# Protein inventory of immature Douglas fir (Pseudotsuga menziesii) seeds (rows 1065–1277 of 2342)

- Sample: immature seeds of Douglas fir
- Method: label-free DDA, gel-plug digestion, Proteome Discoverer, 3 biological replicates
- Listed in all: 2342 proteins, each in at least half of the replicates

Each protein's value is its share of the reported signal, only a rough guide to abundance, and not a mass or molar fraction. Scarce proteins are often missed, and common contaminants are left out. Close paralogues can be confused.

id	protein	amount (ppm)	seen in
PSME_00010312-RA	pyruvate dehydrogenase, putative	59	3/3
PSME_00045229-RA	GDSL esterase/lipase At3g26430-like	59	3/3
PSME_00017173-RA	probable aldo-keto reductase 1	59	3/3
PSME_00022827-RA	omega-amidase,chloroplastic-like isoform X1	59	3/3
PSME_00041395-RA		59	3/3
PSME_00002354-RA	ubiquitin carboxyl-terminal hydrolase 12 isoform X2	59	3/3
PSME_00004334-RA	dentin sialophosphoprotein-like isoform X4	59	3/3
PSME_00009546-RA	probable 1-deoxy-D-xylulose-5-phosphate synthase 2, chloroplastic	59	3/3
PSME_00050444-RA	small ubiquitin-related modifier 1	59	3/3
PSME_00051263-RA	homogentisate 1,2-dioxygenase	59	3/3
PSME_00004325-RA	transmembrane 9 superfamily member 1	59	3/3
PSME_00014839-RA	ribonuclease P protein subunit p25-like protein isoform X4	59	3/3
PSME_00022884-RA	Binding isoform 1	59	3/3
PSME_00027711-RA	eukaryotic translation initiation factor 2 subunit beta isoform X1	59	3/3
PSME_00001539-RA	signal recognition particle 54 kDa protein 2-like	59	3/3
PSME_00022398-RA	cysteine desulfurase 2, chloroplastic	58	3/3
PSME_00022113-RA	diaminopimelate decarboxylase 1, chloroplastic	58	3/3
PSME_00035569-RA	peroxisomal membrane protein PEX14-like isoform X3	58	3/3
PSME_00036654-RA	uncharacterized transmembrane protein DDB_G0289901	58	3/3
PSME_00026768-RA	prolyl endopeptidase-like	58	3/3
PSME_00004104-RA	GTP-binding protein YPTM2	58	3/3
PSME_00032338-RA	aldehyde dehydrogenase family 3 member H1-like	58	2/3
PSME_00027052-RA	stromal cell-derived factor 2-like protein	58	3/3
PSME_00003310-RA	ras-related protein Rab7	58	3/3
PSME_00010402-RA	serine carboxypeptidase-like 42	57	3/3
PSME_00004308-RA	poly	57	3/3
PSME_00020105-RA	dynamin-related protein 5A	57	3/3
PSME_00045033-RA	tubulin alpha-3 chain-like	57	3/3
PSME_00044559-RA	Quinone reductase family protein	57	3/3
PSME_00017606-RA	probable protein phosphatase 2C 59	57	3/3
PSME_00051129-RA	ubiquitin carboxyl-terminal hydrolase isozyme L5-like	57	3/3
PSME_00005490-RA	ubiquitin carboxyl-terminal hydrolase 6	57	3/3
PSME_00025089-RA	L-ascorbate peroxidase 3, peroxisomal	57	3/3
PSME_00031819-RA	glutathione S-transferase omega-like 2	56	3/3
PSME_00006922-RA	N-alpha-acetyltransferase 15, NatA auxiliary subunit-like isoform X2	56	3/3
PSME_00053002-RA	not_annotated	56	3/3
PSME_00047891-RA	isopentenyl diphosphate isomerase	56	3/3
PSME_00031061-RA	outer envelope pore protein 37, chloroplastic	56	3/3
PSME_00011762-RA	cation diffusion facilitator family transporter	56	3/3
PSME_00008912-RA	nicotinamidase 2	56	3/3
PSME_00053212-RA	caldesmon-like isoform X2	56	3/3
PSME_00036308-RA	basic 7S globulin 2 precursor small subunit, putative	56	3/3
PSME_00017784-RA	eukaryotic translation initiation factor 3 subunit B	56	3/3
PSME_00022751-RA	60S acidic ribosomal protein P2-like	56	3/3
PSME_00037360-RA	60S ribosomal protein L10a-1-like	56	3/3
PSME_00000597-RA	molybdopterin biosynthesis protein CNX1	56	3/3
PSME_00016777-RA	16.9 kDa class I heat shock protein 1-like	56	3/3
PSME_00014172-RA	neutral alpha-glucosidase C isoform X2	56	3/3
PSME_00025127-RA	spermidine synthase 1	56	3/3
PSME_00037484-RA	KH domain-containing protein At4g18375-like	55	3/3
PSME_00005603-RA	Asparagine synthetase 3 isoform 3	55	3/3
PSME_00040504-RA	thioredoxin domain-containing protein 9 homolog	55	3/3
PSME_00012822-RA	not_annotated	55	3/3
PSME_00048762-RA	beta-amylase 1, chloroplastic	55	3/3
PSME_00021393-RA		55	3/3
PSME_00001820-RA	probable transaldolase	55	3/3
PSME_00031787-RA	bifunctional 3-dehydroquinate dehydratase/shikimate dehydrogenase, chloroplastic isoform X1	55	3/3
PSME_00035580-RA	NHP2-like protein 1	54	3/3
PSME_00021291-RA	phosphoenolpyruvate carboxylase 4-like	54	3/3
PSME_00023289-RA	dynamin-related protein 1E	54	3/3
PSME_00021229-RA	anthocyanidin reductase	54	3/3
PSME_00037343-RA	17.8 kDa class I heat shock protein-like	54	3/3
PSME_00004120-RA	translocon-associated protein, beta subunit precursor, putative	54	3/3
PSME_00031210-RA	protein EARLY RESPONSIVE TO DEHYDRATION 15-like	54	3/3
PSME_00010347-RA	COP9 signalosome complex subunit 5b-like	54	3/3
PSME_00003915-RA	ENOYL-ACP REDUCTASE 1 family protein	54	3/3
PSME_00000974-RA	signal recognition particle receptor subunit beta-like	54	3/3
PSME_00035961-RA	serine/arginine-rich splicing factor RS41 isoform X2	54	3/3
PSME_00025936-RA	glucose-6-phosphate/phosphate translocator 2, chloroplastic-like	54	3/3
PSME_00026624-RA	Stearoy-ACP desaturase	54	3/3
PSME_00022237-RA	zinc finger CCHC domain-containing protein 8	53	3/3
PSME_00009680-RA	probable trans-2-enoyl-CoA reductase, mitochondrial	53	3/3
PSME_00027658-RA	AAA-type ATPase family protein	53	3/3
PSME_00031944-RA	not_annotated	53	3/3
PSME_00000728-RA	Proteasome subunit beta type-6	53	3/3
PSME_00046418-RA	Zinc-binding dehydrogenase family protein isoform 1	53	3/3
PSME_00027175-RA	hydroxymethylglutaryl-CoA synthase-like isoform X2	53	3/3
PSME_00023459-RA	serine carboxypeptidase-like	53	3/3
PSME_00049168-RA	UBA and UBX domain-containing protein At4g15410	53	3/3
PSME_00045996-RA	Ketose-bisphosphate aldolase class-II family protein isoform 1	53	3/3
PSME_00015016-RA	nuclear valosin-containing protein-like isoform X1	53	2/3
PSME_00009029-RA	kinesin-like protein KCA2 isoform X1	53	3/3
PSME_00054456-RA	proline-, glutamic acid- and leucine-rich protein 1-like	53	3/3
PSME_00012180-RA	U-box domain-containing protein 72-like	53	3/3
PSME_00024920-RA	IAA-amino acid hydrolase ILR1-like 6	53	3/3
PSME_00044855-RA	GDSL esterase/lipase At1g09390	53	3/3
PSME_00015601-RA	hexokinase-2-like	53	3/3
PSME_00001415-RA	argininosuccinate lyase, chloroplastic	52	3/3
PSME_00056717-RA	fasciclin-like arabinogalactan protein 8	52	3/3
PSME_00005067-RA	target of Myb protein 1	52	3/3
PSME_00010223-RA	tetraketide alpha-pyrone reductase 2-like	52	3/3
PSME_00036015-RA	tyrosine--tRNA ligase, cytoplasmic isoform X2	52	3/3
PSME_00027953-RA	CLP protease proteolytic subunit 2	52	3/3
PSME_00045933-RA	urease accessory protein G isoform X1	52	3/3
PSME_00030812-RA	26S proteasome non-ATPase regulatory subunit 8 homolog A	52	3/3
PSME_00041450-RA	UDP-glycosyltransferase 74F2-like	52	3/3
PSME_00028919-RA	probable signal peptidase complex subunit 2	52	3/3
PSME_00024109-RA	ADP,ATP carrier protein 1, mitochondrial-like	52	3/3
PSME_00034797-RA	glycine cleavage system H protein, mitochondrial-like	52	3/3
PSME_00000044-RA	protein argonaute 1-like isoform X1	52	3/3
PSME_00001071-RA	alcohol dehydrogenase 1	52	3/3
PSME_00005262-RA	bifunctional UDP-glucose 4-epimerase and UDP-xylose 4-epimerase 1 isoform X2	52	3/3
PSME_00046737-RA	aldehyde dehydrogenase family 2 member B7, mitochondrial-like	52	3/3
PSME_00006540-RA	MICOS complex subunit Mic10	52	3/3
PSME_00007173-RA	serine/threonine-protein phosphatase PP2A catalytic subunit	51	3/3
PSME_00055770-RA	leucine-rich repeat extensin-like protein 4	51	3/3
PSME_00044851-RA	isoflavone reductase-like protein	51	3/3
PSME_00013241-RA	ATP-dependent 6-phosphofructokinase 3-like	51	3/3
PSME_00008130-RA	formation of crista junctions protein 1-like isoform X2	51	3/3
PSME_00004838-RA	vacuolar ATP synthase subunit C, putative	51	3/3
PSME_00042476-RA	fibrous sheath CABYR-binding protein-like isoform X2	51	3/3
PSME_00008417-RA	histidine--tRNA ligase	51	3/3
PSME_00027324-RA	alanine--tRNA ligase	50	3/3
PSME_00046256-RA	primary amine oxidase-like	50	3/3
PSME_00005297-RA	probable inactive purple acid phosphatase 2	50	3/3
PSME_00005540-RA	probably inactive leucine-rich repeat receptor-like protein kinase IMK2	50	3/3
PSME_00003605-RA	asparagine--tRNA ligase, cytoplasmic 1 isoform X2	50	3/3
PSME_00002064-RA	small nuclear ribonucleoprotein Sm D1-like	50	3/3
PSME_00030564-RA	probable cytosolic oligopeptidase A	50	3/3
PSME_00050333-RA	translocase of chloroplast 34, chloroplastic	50	2/3
PSME_00041811-RA	serine/threonine-protein phosphatase BSL3	50	3/3
PSME_00004498-RA	coatomer subunit beta'-1-like isoform X1	50	3/3
PSME_00035833-RA	probable carboxylesterase 2	50	3/3
PSME_00011436-RA	carbamoyl-phosphate synthase small chain, chloroplastic-like	50	3/3
PSME_00011144-RA	putative fructokinase-5 isoform X2	50	3/3
PSME_00001932-RA	alanine aminotransferase 2, mitochondrial-like	49	3/3
PSME_00011005-RA	importin beta-like SAD2	49	3/3
PSME_00031808-RA	Uncharacterized protein isoform 1	49	3/3
PSME_00001833-RA	Rab2/RabB-family small GTPase	49	3/3
PSME_00028970-RA	peroxisomal (S)-2-hydroxy-acid oxidase GLO4-like	49	3/3
PSME_00018671-RA	RNA-binding family protein isoform 1	49	3/3
PSME_00012704-RA	transmembrane emp24 domain-containing protein p24delta9	49	3/3
PSME_00007300-RA	transketolase, chloroplastic-like	49	3/3
PSME_00016811-RA	pyruvate dehydrogenase E1 component subunit alpha, mitochondrial-like	49	3/3
PSME_00038222-RA	serine/threonine-protein phosphatase 5, partial	49	3/3
PSME_00007932-RA	presequence protease 1, chloroplastic/mitochondrial	49	3/3
PSME_00048866-RA	aminoacylase-1 isoform X2	49	3/3
PSME_00031342-RA	probable aldo-keto reductase 1-like	49	3/3
PSME_00036090-RA	importin subunit beta-1	49	3/3
PSME_00001016-RA	protein argonaute 10	49	3/3
PSME_00042848-RA	putative 3,4-dihydroxy-2-butanone kinase	49	3/3
PSME_00003032-RA	acyl-coenzyme A oxidase 3, peroxisomal-like isoform X1	48	3/3
PSME_00004899-RA	arsenite efflux protein-like protein	48	3/3
PSME_00051690-RA	60S ribosomal protein L15-1	48	3/3
PSME_00043417-RA	probable 6-phosphogluconolactonase 4, chloroplastic-like	48	3/3
PSME_00031028-RA	UDP-glucuronic acid decarboxylase 2-like	48	3/3
PSME_00000781-RA	DNA gyrase subunit A	48	3/3
PSME_00019001-RA	methionine aminopeptidase 2B-like	48	3/3
PSME_00001370-RA	thioredoxin-like protein AAED1, chloroplastic isoform X1	48	3/3
PSME_00048815-RA	DNA-directed RNA polymerases II, IV and V subunit 3	48	3/3
PSME_00004113-RA	4-hydroxy-tetrahydrodipicolinate reductase 2, chloroplastic	48	3/3
PSME_00020215-RA	6-phosphogluconate dehydrogenase, decarboxylating 1, chloroplastic-like isoform X3	48	3/3
PSME_00024754-RA	probable beta-D-xylosidase 7	47	3/3
PSME_00015963-RA	guanosine nucleotide diphosphate dissociation inhibitor 2	47	3/3
PSME_00015245-RA	pentatricopeptide repeat-containing protein At4g32450, mitochondrial-like	47	3/3
PSME_00034975-RA	enhanced disease susceptibility protein	47	3/3
PSME_00030188-RA	probable ribokinase	47	3/3
PSME_00007511-RA	GDSL esterase/lipase At4g01130-like	47	2/3
PSME_00014711-RA	cytochrome b-c1 complex subunit 7-2-like, partial	47	3/3
PSME_00015000-RA	villin-3	47	3/3
PSME_00045591-RA	basic blue protein-like	47	3/3
PSME_00018126-RA	la-related protein 6B isoform X2	46	3/3
PSME_00033862-RA	cell division cycle protein 48 homolog	46	2/3
PSME_00015981-RA	ABC transporter F family member 1-like	46	3/3
PSME_00022434-RA	ubiquitin carboxyl-terminal hydrolase 14 isoform X2	46	3/3
PSME_00032222-RA	50S ribosomal protein L13, chloroplastic	46	3/3
PSME_00026098-RA	fimbrin-2	46	3/3
PSME_00034140-RA	probable polygalacturonase isoform X2	46	3/3
PSME_00001574-RA	Tubulin beta-1 chain	46	3/3
PSME_00016967-RA	NADH dehydrogenase	46	3/3
PSME_00037375-RA	glucan endo-1,3-beta-glucosidase-like	46	3/3
PSME_00010735-RA	ATP-dependent RNA helicase DBP2-like	45	3/3
PSME_00006491-RA	carbamoyl-phosphate synthase large chain, chloroplastic	45	3/3
PSME_00033888-RA	TIM-barrel signal transduction protein isoform 2	45	3/3
PSME_00018062-RA	ripening regulated protein DDTFR8	45	3/3
PSME_00010325-RA	probable 3-hydroxyacyl-CoA dehydrogenase F54C8.1	45	3/3
PSME_00045246-RA	glycogen phosphorylase 1	45	3/3
PSME_00002298-RA	GDSL esterase/lipase CPRD49	45	3/3
PSME_00019307-RA	serine hydroxymethyltransferase 4	45	3/3
PSME_00004553-RA	polyadenylate-binding protein-interacting protein 12-like	45	3/3
PSME_00002109-RA	ribose-phosphate pyrophosphokinase 4 isoform X1	45	3/3
PSME_00012769-RA	2-alkenal reductase (NADP(+)-dependent)-like	45	3/3
PSME_00030720-RA	Chain A family protein	45	3/3
PSME_00024379-RA	GEM-like protein 5	45	3/3
PSME_00010571-RA	tubulin alpha chain	45	3/3
PSME_00019961-RA	Stearoy-ACP desaturase	45	3/3
PSME_00004099-RA	cytochrome c oxidase subunit 5b-2, mitochondrial	45	3/3
PSME_00045496-RA	3-oxo-Delta(4,5)-steroid 5-beta-reductase	45	3/3
PSME_00020689-RA	lysosomal beta glucosidase	45	3/3
PSME_00020553-RA	phenazine biosynthesis-like domain-containing protein 2 isoform X2	44	3/3
PSME_00013697-RA	oxysterol-binding protein-related protein 3A	44	3/3
PSME_00043956-RA	Nucleic acid-binding, OB-fold-like protein	44	3/3
PSME_00005378-RA	vacuolar protein sorting-associated protein 35B	44	3/3
PSME_00008482-RA	3-oxoacyl-synthase III	44	3/3
PSME_00017996-RA	CUGBP Elav-like family member 5	44	3/3
PSME_00003206-RA	pre-mRNA-processing factor 39	44	3/3
PSME_00004026-RA	alanine:glyoxylate aminotransferase 2 family protein	44	3/3
PSME_00002525-RA	aldehyde dehydrogenase family 2 member B7, mitochondrial-like	44	3/3
PSME_00017913-RA	acyl-CoA-binding domain-containing protein 4-like isoform X2	43	3/3
PSME_00036920-RA	nucleolar protein 56-like	43	3/3
PSME_00006455-RA	65-kDa microtubule-associated protein 1	43	3/3
PSME_00035705-RA	arginine biosynthesis bifunctional protein ArgJ, chloroplastic	43	3/3
PSME_00019769-RA	26S protease regulatory subunit 6A homolog A	43	3/3
PSME_00009105-RA	rab family GTPase	43	3/3
PSME_00050308-RA	thioredoxin F-type, chloroplastic-like	43	3/3
PSME_00034048-RA	22.0 kDa class IV heat shock protein-like	43	3/3
PSME_00012888-RA	COP9 signalosome complex subunit 1	43	3/3
PSME_00047111-RA	transcription factor Pur-alpha 1-like isoform X1	43	3/3
PSME_00018088-RA	general transcription factor IIF subunit 2-like	43	3/3
PSME_00005413-RA	NPL4-like protein 1	43	3/3
PSME_00034246-RA	phosphoglucan phosphatase LSF1, chloroplastic	43	3/3
PSME_00012047-RA	dicarboxylate transporter 1, chloroplastic-like	43	3/3
PSME_00041186-RA	protein HOTHEAD-like isoform X1	43	3/3